Title: Digitonin-extracted cytosolic fraction of mouse Ba/F3 cells expressing FLT3-ITD in the tyrosine kinase domain, untreated (1 to 324 of 5190)

Ba/F3 is an interleukin-3-dependent mouse pro-B cell line, and here it was made to depend on a FLT3 receptor whose internal tandem duplication lies in the first tyrosine kinase domain. In patients, this placement is linked to poor responses to FLT3 inhibitors such as midostaurin. Untreated cells were permeabilized with digitonin as the first of six sequential extraction steps, releasing mainly cytosolic proteins.

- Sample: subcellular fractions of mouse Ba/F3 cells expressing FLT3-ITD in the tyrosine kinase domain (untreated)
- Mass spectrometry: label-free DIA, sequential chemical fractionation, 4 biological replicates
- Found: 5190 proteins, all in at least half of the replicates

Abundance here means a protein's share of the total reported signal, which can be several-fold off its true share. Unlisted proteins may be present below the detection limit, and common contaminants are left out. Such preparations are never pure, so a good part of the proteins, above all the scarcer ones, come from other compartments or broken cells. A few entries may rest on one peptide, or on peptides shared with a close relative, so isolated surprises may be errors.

gene_name	name	share (%)	detected_in
Mif	Macrophage migration inhibitory factor	2.7	4/4
Hsp90ab1	Heat shock protein HSP 90-beta	2.1	4/4
Aldoa	Fructose-bisphosphate aldolase A	1.9	4/4
Hspa8	Heat shock cognate 71 kDa protein	1.7	4/4
Pkm	Pyruvate kinase PKM	1.6	4/4
Pfn1	Profilin-1	1.5	4/4
Tagln2	Transgelin-2	1.5	4/4
Pgk1	Phosphoglycerate kinase 1	1.4	4/4
Ppia	Peptidyl-prolyl cis-trans isomerase A	1.3	4/4
Pgam1	Phosphoglycerate mutase 1	1.3	4/4
Eef1a1	Elongation factor 1-alpha 1	1.3	4/4
Hsp90aa1	Heat shock protein HSP 90-alpha	1.2	4/4
Eno1	Alpha-enolase	1	4/4
Tpi1	Triosephosphate isomerase	1	4/4
Ldha	L-lactate dehydrogenase A chain	0.92	4/4
Anp32b	Acidic leucine-rich nuclear phosphoprotein 32 family member B	0.77	4/4
Tubb5	Tubulin beta-5 chain	0.76	4/4
Rpsa	Small ribosomal subunit protein uS2	0.74	4/4
Rpl27a	Large ribosomal subunit protein uL15	0.66	4/4
Lgals1	Galectin-1	0.64	4/4
Txn	Thioredoxin	0.63	4/4
Cfl1	Cofilin-1	0.55	4/4
Rpl4	Large ribosomal subunit protein uL4	0.5	4/4
Pebp1	Phosphatidylethanolamine-binding protein 1	0.44	4/4
Myh9	Myosin-9	0.44	4/4
Rpl14	Large ribosomal subunit protein eL14	0.43	4/4
Lcp1	Plastin-2	0.42	4/4
Anp32a	Acidic leucine-rich nuclear phosphoprotein 32 family member A	0.41	4/4
Ptges3	Prostaglandin E synthase 3	0.41	4/4
Rps14	Small ribosomal subunit protein uS11	0.41	4/4
Pcna	Proliferating cell nuclear antigen	0.38	4/4
Rps26	Small ribosomal subunit protein eS26	0.38	4/4
Rpl7a	Large ribosomal subunit protein eL8	0.37	4/4
Npm1	Nucleophosmin	0.36	4/4
Eef1g	Elongation factor 1-gamma	0.36	4/4
Gsto1	Glutathione S-transferase omega-1	0.36	4/4
Myl6	Myosin light polypeptide 6	0.35	4/4
Fkbp1a	Peptidyl-prolyl cis-trans isomerase FKBP1A	0.34	4/4
Eif5a	Eukaryotic translation initiation factor 5A-1	0.33	4/4
Rplp2	Large ribosomal subunit protein P2	0.32	4/4
Hmgb1	High mobility group protein B1	0.32	4/4
Stmn1	Stathmin	0.31	4/4
Arhgdia	Rho GDP-dissociation inhibitor 1	0.3	4/4
Prdx6	Peroxiredoxin-6	0.29	4/4
Eno2	Gamma-enolase	0.29	3/4
Hmgb2	High mobility group protein B2	0.29	4/4
Rps29	Small ribosomal subunit protein uS14	0.27	4/4
Gpi	Glucose-6-phosphate isomerase	0.27	4/4
Rack1	Small ribosomal subunit protein RACK1	0.27	4/4
Ran	GTP-binding nuclear protein Ran	0.26	4/4
Rps28	Small ribosomal subunit protein eS28	0.26	4/4
Rpl27	Large ribosomal subunit protein eL27	0.26	4/4
Rps3	Small ribosomal subunit protein uS3	0.26	4/4
Rps6	Small ribosomal subunit protein eS6	0.25	4/4
Rps17	Small ribosomal subunit protein eS17	0.25	4/4
Rps20	Small ribosomal subunit protein uS10	0.25	4/4
Rpl26	Large ribosomal subunit protein uL24	0.25	4/4
Calr	Calreticulin	0.25	4/4
Rps8	Small ribosomal subunit protein eS8	0.24	4/4
Rpl10a	Large ribosomal subunit protein uL1	0.24	4/4
Rpl5	Large ribosomal subunit protein uL18	0.24	4/4
Rpl8	Large ribosomal subunit protein uL2	0.24	4/4
Hnrnpu	Heterogeneous nuclear ribonucleoprotein U	0.23	4/4
Rps3a	Small ribosomal subunit protein eS1	0.23	4/4
Impdh2	Inosine-5'-monophosphate dehydrogenase 2	0.23	4/4
Eif4a1	Eukaryotic initiation factor 4A-I	0.23	4/4
Vcp	Transitional endoplasmic reticulum ATPase	0.22	4/4
Ncl	Nucleolin	0.22	4/4
Rps13	Small ribosomal subunit protein uS15	0.22	4/4
Eef2	Elongation factor 2	0.22	4/4
Eef1d	Elongation factor 1-delta	0.22	4/4
Rpl19	Large ribosomal subunit protein eL19	0.22	4/4
Prdx5	Peroxiredoxin-5, mitochondrial	0.22	4/4
Capza1	F-actin-capping protein subunit alpha-1	0.22	4/4
Pgd	6-phosphogluconate dehydrogenase, decarboxylating	0.21	4/4
Capg	Macrophage-capping protein	0.21	4/4
Rps9	Small ribosomal subunit protein uS4	0.21	4/4
P4hb	Protein disulfide-isomerase	0.21	4/4
Hnrnpk	Heterogeneous nuclear ribonucleoprotein K	0.21	4/4
Rpl31	Large ribosomal subunit protein eL31	0.21	4/4
Hnrnpd	Heterogeneous nuclear ribonucleoprotein D0	0.2	4/4
Rps15a	Small ribosomal subunit protein uS8	0.2	4/4
Cct2	T-complex protein 1 subunit beta	0.2	4/4
Stip1	Stress-induced-phosphoprotein 1	0.2	4/4
Hint1	Adenosine 5'-monophosphoramidase HINT1	0.2	4/4
Pdia3	Protein disulfide-isomerase A3	0.2	4/4
Hnrnpab	Heterogeneous nuclear ribonucleoprotein A/B	0.19	4/4
Rpl15	Large ribosomal subunit protein eL15	0.19	4/4
Psat1	Phosphoserine aminotransferase	0.19	4/4
Set	Protein SET	0.19	4/4
Rpl21	Large ribosomal subunit protein eL21	0.19	4/4
Atox1	Copper transport protein ATOX1	0.19	4/4
Ywhae	14-3-3 protein epsilon	0.19	4/4
Prdx1	Peroxiredoxin-1	0.18	4/4
Rpl10	Large ribosomal subunit protein uL16	0.18	4/4
Tkt	Transketolase	0.18	4/4
Rpl17	Large ribosomal subunit protein uL22	0.18	4/4
Rps16	Small ribosomal subunit protein uS9	0.18	4/4
Ywhaz	14-3-3 protein zeta/delta	0.18	4/4
Actr2	Actin-related protein 2	0.18	4/4
Banf1	Barrier-to-autointegration factor	0.18	4/4
Rps21	Small ribosomal subunit protein eS21	0.17	4/4
Cct5	T-complex protein 1 subunit epsilon	0.17	4/4
Arhgdib	Rho GDP-dissociation inhibitor 2	0.17	4/4
Cct3	T-complex protein 1 subunit gamma	0.17	4/4
Rpl3	Large ribosomal subunit protein uL3	0.17	4/4
Rpl12	Large ribosomal subunit protein uL11	0.17	4/4
Tln1	Talin-1	0.17	4/4
Rpl7	Large ribosomal subunit protein uL30	0.17	4/4
Pfkp	ATP-dependent 6-phosphofructokinase, platelet type	0.17	4/4
Rps11	Small ribosomal subunit protein uS17	0.17	4/4
Phgdh	D-3-phosphoglycerate dehydrogenase	0.17	4/4
Rpl6	Large ribosomal subunit protein eL6	0.17	4/4
Pa2g4	Proliferation-associated protein 2G4	0.17	4/4
Rpl18	Large ribosomal subunit protein eL18	0.16	4/4
Tcp1	T-complex protein 1 subunit alpha	0.16	4/4
S100a9	Protein S100-A9	0.16	4/4
Rpl23	Large ribosomal subunit protein uL14	0.16	4/4
Gapdh	Glyceraldehyde-3-phosphate dehydrogenase	0.16	4/4
Psmb1	Proteasome subunit beta type-1	0.16	4/4
Rps5	Small ribosomal subunit protein uS7	0.16	4/4
Pcbp1	Poly(rC)-binding protein 1	0.16	4/4
Cct8	T-complex protein 1 subunit theta	0.16	4/4
Cct4	T-complex protein 1 subunit delta	0.15	4/4
Rpl13	Large ribosomal subunit protein eL13	0.15	4/4
St13	Hsc70-interacting protein	0.15	4/4
Cnbp	CCHC-type zinc finger nucleic acid binding protein	0.15	4/4
Anxa2	Annexin A2	0.15	4/4
Prdx4	Peroxiredoxin-4	0.15	4/4
Anp32e	Acidic leucine-rich nuclear phosphoprotein 32 family member E	0.15	4/4
Hk3	Hexokinase-3	0.14	4/4
Sub1	Activated RNA polymerase II transcriptional coactivator p15	0.14	4/4
Psme1	Proteasome activator complex subunit 1	0.14	4/4
Park7	Parkinson disease protein 7 homolog	0.14	4/4
Fau	Ubiquitin-like FUBI-ribosomal protein eS30 fusion protein	0.14	4/4
Gdi2	Rab GDP dissociation inhibitor beta	0.14	4/4
Rpl36	Large ribosomal subunit protein eL36	0.14	4/4
Rps25	Small ribosomal subunit protein eS25	0.14	4/4
Hsp90b1	Endoplasmin	0.13	4/4
Ube2l3	Ubiquitin-conjugating enzyme E2 L3	0.13	4/4
Srm	Spermidine synthase	0.13	4/4
Actr3	Actin-related protein 3	0.13	4/4
Trim28	Transcription intermediary factor 1-beta	0.13	4/4
Nedd8	Ubiquitin-like protein NEDD8	0.13	4/4
Cltc	Clathrin heavy chain 1	0.13	4/4
Coro1a	Coronin-1A	0.13	4/4
Rplp0	Large ribosomal subunit protein uL10	0.13	4/4
Nt5c	5'(3')-deoxyribonucleotidase, cytosolic type	0.13	4/4
Hnrnpa1	Heterogeneous nuclear ribonucleoprotein A1	0.13	4/4
Pik3c2a	Phosphatidylinositol 4-phosphate 3-kinase C2 domain-containing subunit alpha	0.13	4/4
Ahcy	Adenosylhomocysteinase	0.13	4/4
Cap1	Adenylyl cyclase-associated protein 1	0.12	4/4
Map3k19	Mitogen-activated protein kinase kinase kinase 19	0.12	4/4
Syncrip	Heterogeneous nuclear ribonucleoprotein Q	0.12	4/4
Hnrnpf	Heterogeneous nuclear ribonucleoprotein F	0.12	4/4
Rps23	Small ribosomal subunit protein uS12	0.12	4/4
Rps10	Small ribosomal subunit protein eS10	0.12	4/4
Atic	Bifunctional purine biosynthesis protein ATIC	0.12	4/4
Dbi	Acyl-CoA-binding protein	0.12	4/4
Rpl28	Large ribosomal subunit protein eL28	0.12	4/4
Rpl18a	Large ribosomal subunit protein eL20	0.12	4/4
Naca		0.12	4/4
Pfkl	ATP-dependent 6-phosphofructokinase, liver type	0.12	4/4
Hnrnpa2b1	Heterogeneous nuclear ribonucleoproteins A2/B1	0.12	4/4
Rps4x	Small ribosomal subunit protein eS4	0.12	4/4
Galk1	Galactokinase	0.12	4/4
Ppa1	Inorganic pyrophosphatase	0.12	4/4
Rps15	Small ribosomal subunit protein uS19	0.12	4/4
Nap1l1	Nucleosome assembly protein 1-like 1	0.12	4/4
Rpl23a	Large ribosomal subunit protein uL23	0.11	4/4
Rac1	Ras-related C3 botulinum toxin substrate 1	0.11	4/4
Abracl	Costars family protein ABRACL	0.11	4/4
Glo1	Lactoylglutathione lyase	0.11	4/4
Eif3a	Eukaryotic translation initiation factor 3 subunit A	0.11	4/4
Uba1	Ubiquitin-like modifier-activating enzyme 1	0.11	4/4
Psma1	Proteasome subunit alpha type-1	0.11	4/4
Rps24	Small ribosomal subunit protein eS24	0.11	4/4
Rps2	Small ribosomal subunit protein uS5	0.11	4/4
Rps19	Small ribosomal subunit protein eS19	0.11	4/4
Rac2	Ras-related C3 botulinum toxin substrate 2	0.11	4/4
Hprt1	Hypoxanthine-guanine phosphoribosyltransferase	0.11	4/4
Mdh1	Malate dehydrogenase, cytoplasmic	0.1	4/4
Ptbp1	Polypyrimidine tract-binding protein 1	0.1	4/4
Hspa5	Endoplasmic reticulum chaperone BiP	0.1	4/4
Ftl1	Ferritin light chain 1	0.1	4/4
Cbwd1		0.1	4/4
Nutf2	Nuclear transport factor 2	0.099	4/4
Ostf1	Osteoclast-stimulating factor 1	0.099	4/4
Rpl32	Large ribosomal subunit protein eL32	0.099	4/4
Ranbp1	Ran-specific GTPase-activating protein	0.099	4/4
Pgls	6-phosphogluconolactonase	0.099	4/4
G3bp1	Ras GTPase-activating protein-binding protein 1	0.097	4/4
Capzb	F-actin-capping protein subunit beta	0.097	4/4
Taldo1	Transaldolase	0.097	4/4
Fabp5	Fatty acid-binding protein 5	0.097	4/4
Fasn	Fatty acid synthase	0.094	4/4
Clic1	Chloride intracellular channel protein 1	0.094	4/4
Fkbp3	Peptidyl-prolyl cis-trans isomerase FKBP3	0.094	4/4
Dstn	Destrin	0.094	4/4
Tpt1	Translationally-controlled tumor protein	0.094	4/4
Dars		0.093	4/4
Ube2i	SUMO-conjugating enzyme UBC9	0.093	4/4
Psmd7	26S proteasome non-ATPase regulatory subunit 7	0.093	4/4
Fkbp4	Peptidyl-prolyl cis-trans isomerase FKBP4	0.093	4/4
Btf3	Transcription factor BTF3	0.092	4/4
Nars		0.092	4/4
Rbm3	RNA-binding protein 3	0.092	4/4
Msn	Moesin	0.091	4/4
Ppp2r1a	Serine/threonine-protein phosphatase 2A 65 kDa regulatory subunit A alpha isoform	0.09	4/4
Csnk2a1	Casein kinase II subunit alpha	0.089	4/4
Psma5	Proteasome subunit alpha type-5	0.089	4/4
Anxa1	Annexin A1	0.088	4/4
Scin	Scinderin	0.087	4/4
Ide	Insulin-degrading enzyme	0.087	4/4
Rcc2	Protein RCC2	0.087	4/4
Rps27a	Ubiquitin-ribosomal protein eS31 fusion protein	0.086	4/4
Rpl22l1	Ribosomal protein eL22-like 1	0.084	4/4
Cct7	T-complex protein 1 subunit eta	0.083	4/4
Nsun2	RNA cytosine C(5)-methyltransferase NSUN2	0.082	4/4
Ube2n	Ubiquitin-conjugating enzyme E2 N	0.082	4/4
Serbp1	SERPINE1 mRNA-binding protein 1	0.081	4/4
Rpl24	Large ribosomal subunit protein eL24	0.08	4/4
Psma3	Proteasome subunit alpha type-3	0.08	4/4
Flna	Filamin-A	0.08	4/4
Tuba4a	Tubulin alpha-4A chain	0.08	4/4
Acly	ATP-citrate synthase	0.08	4/4
Cct6a	T-complex protein 1 subunit zeta	0.08	4/4
Rhoa	Transforming protein RhoA	0.079	4/4
Vars		0.079	4/4
Mat2a	S-adenosylmethionine synthase isoform type-2	0.079	4/4
Akr1b1	Aldo-keto reductase family 1 member B1	0.078	4/4
Anxa5	Annexin A5	0.078	4/4
Gars		0.078	4/4
Kpnb1	Importin subunit beta-1	0.078	4/4
Npm3	Nucleoplasmin-3	0.077	4/4
Gclm	Glutamate--cysteine ligase regulatory subunit	0.076	4/4
Ppid	Peptidyl-prolyl cis-trans isomerase D	0.076	4/4
Ndrg1	Protein NDRG1	0.075	4/4
Pfas	Phosphoribosylformylglycinamidine synthase	0.075	4/4
Pabpc1	Polyadenylate-binding protein 1	0.075	4/4
S100a11	Protein S100-A11	0.074	4/4
Rpl9	Large ribosomal subunit protein uL6	0.074	4/4
Psmc1	26S proteasome regulatory subunit 4	0.074	4/4
Gart	Trifunctional purine biosynthetic protein adenosine-3	0.074	4/4
Tubb4b	Tubulin beta-4B chain	0.073	4/4
Paics	Bifunctional phosphoribosylaminoimidazole carboxylase/phosphoribosylaminoimidazole succinocarboxamide synthetase	0.073	4/4
Cdc42	Cell division control protein 42 homolog	0.072	4/4
Eif3f	Eukaryotic translation initiation factor 3 subunit F	0.072	4/4
Eif3c	Eukaryotic translation initiation factor 3 subunit C	0.072	4/4
Pgm1	Phosphoglucomutase-1	0.072	4/4
Tpm3	Tropomyosin alpha-3 chain	0.071	4/4
Txnl1	Thioredoxin-like protein 1	0.071	4/4
Rpl30	Large ribosomal subunit protein eL30	0.071	4/4
Wdr1	WD repeat-containing protein 1	0.071	4/4
Mcm2	DNA replication licensing factor MCM2	0.071	4/4
Gnai2	Guanine nucleotide-binding protein G(i) subunit alpha-2	0.07	4/4
Ewsr1	RNA-binding protein EWS	0.07	4/4
Arpc4	Actin-related protein 2/3 complex subunit 4	0.069	4/4
Sri	Sorcin	0.069	4/4
Ipo5	Importin-5	0.068	4/4
Nme1	Nucleoside diphosphate kinase A	0.068	4/4
Apex1	DNA repair nuclease/redox regulator APEX1	0.068	4/4
Rps27l	Small ribosomal subunit protein eS27-like	0.067	4/4
Rpl35a	Large ribosomal subunit protein eL33	0.067	4/4
Bid	BH3-interacting domain death agonist	0.067	4/4
Pdia6	Protein disulfide-isomerase A6	0.067	4/4
Arpc3	Actin-related protein 2/3 complex subunit 3	0.066	4/4
Xpnpep1	Xaa-Pro aminopeptidase 1	0.066	4/4
Gsn	Gelsolin	0.066	4/4
Ganab	Neutral alpha-glucosidase AB	0.065	4/4
Rps27	Small ribosomal subunit protein eS27	0.064	4/4
Pcbp2	Poly(rC)-binding protein 2	0.064	4/4
Ctsb	Cathepsin B	0.064	4/4
Mcm5	DNA replication licensing factor MCM5	0.064	4/4
Nedd4	E3 ubiquitin-protein ligase NEDD4	0.064	4/4
Dut	Deoxyuridine 5'-triphosphate nucleotidohydrolase	0.063	4/4
Rpl22	Large ribosomal subunit protein eL22	0.063	4/4
Afg3l1	Mitochondrial inner membrane m-AAA protease component AFG3L1	0.063	3/4
Cacybp	Calcyclin-binding protein	0.063	4/4
Arpc2	Actin-related protein 2/3 complex subunit 2	0.062	4/4
Eprs		0.061	4/4
Mtpn	Myotrophin	0.061	4/4
Wars		0.061	4/4
Adssl1		0.061	4/4
Hspa4	Heat shock 70 kDa protein 4	0.06	4/4
Mthfd1	C-1-tetrahydrofolate synthase, cytoplasmic	0.06	4/4
Lta4h	Leukotriene A-4 hydrolase	0.06	4/4
Sh3bgrl	Adapter Sh3bgrl	0.06	4/4
Aimp1	Aminoacyl tRNA synthase complex-interacting multifunctional protein 1	0.059	4/4
Fermt3	Fermitin family homolog 3	0.059	4/4
Psmc3	26S proteasome regulatory subunit 6A	0.058	4/4
Eif3m	Eukaryotic translation initiation factor 3 subunit M	0.058	4/4
Pfdn1	Prefoldin subunit 1	0.058	4/4
Luc7l2	Putative RNA-binding protein Luc7-like 2	0.057	4/4
Mapk1	Mitogen-activated protein kinase 1	0.057	4/4
Dpysl2	Dihydropyrimidinase-related protein 2	0.057	4/4
Acp1	Low molecular weight phosphotyrosine protein phosphatase	0.057	4/4
Tgm2	Protein-glutamine gamma-glutamyltransferase 2	0.057	4/4
Psma2	Proteasome subunit alpha type-2	0.057	4/4
Arpc1b	Actin-related protein 2/3 complex subunit 1B	0.057	4/4
Tubb6	Tubulin beta-6 chain	0.056	4/4
Psmc6	26S proteasome regulatory subunit 10B	0.056	4/4
Plek	Pleckstrin	0.056	4/4
Usp14	Ubiquitin carboxyl-terminal hydrolase 14	0.056	4/4
Eef1b	Elongation factor 1-beta	0.056	4/4
Skp1	S-phase kinase-associated protein 1	0.056	4/4
Eif3k	Eukaryotic translation initiation factor 3 subunit K	0.055	4/4
Gcn1	Stalled ribosome sensor GCN1	0.055	4/4
Nasp	Nuclear autoantigenic sperm protein	0.055	4/4
Bola2	BolA-like protein 2	0.054	4/4
Actn4	Alpha-actinin-4	0.054	4/4
Gstp1	Glutathione S-transferase P 1	0.054	4/4
Eif4h	Eukaryotic translation initiation factor 4H	0.054	4/4
Cand1	Cullin-associated NEDD8-dissociated protein 1	0.054	4/4
Psmd14	26S proteasome non-ATPase regulatory subunit 14	0.054	4/4
Acot7	Cytosolic acyl coenzyme A thioester hydrolase	0.054	4/4
Ruvbl1	RuvB-like 1	0.054	4/4
Capza2	F-actin-capping protein subunit alpha-2	0.053	4/4
Eif3i	Eukaryotic translation initiation factor 3 subunit I	0.053	4/4
Hnrnpm	Heterogeneous nuclear ribonucleoprotein M	0.053	4/4
Drap1	Dr1-associated corepressor	0.053	4/4
Nudt5	ADP-sugar pyrophosphatase	0.053	4/4
Eif3b	Eukaryotic translation initiation factor 3 subunit B	0.053	4/4
Arpc5	Actin-related protein 2/3 complex subunit 5	0.052	4/4

Macrophage migration inhibitory factor, HSP90, HSC70 and many glycolytic enzymes (Aldoa, Pkm, Pgk1, Pgam1, Eno1, Tpi1, Ldha) dominate, typical of the soluble cytoplasm. Cytoskeletal proteins such as tubulin, cofilin, Myh9 and plastin-2 and many ribosomal proteins also appear. Some nuclear proteins, including Pcna, nucleophosmin and HMGB1 and HMGB2, leak into this fraction.